T-complex protein 1 delta subunit (TGGT1_272910), Toxoplasma gondii [S7V3B1]

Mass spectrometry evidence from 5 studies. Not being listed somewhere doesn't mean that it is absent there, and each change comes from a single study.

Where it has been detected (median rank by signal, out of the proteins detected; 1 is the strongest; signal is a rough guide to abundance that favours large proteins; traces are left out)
tachyzoites | rank 170 of 4400 (3 studies, 120 to 200)
cultured cells | rank 210 of 2600 (1 study)

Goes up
cultured human cells | Toxoplasma gondii infection vs uninfected | quantified only in infected (n=6)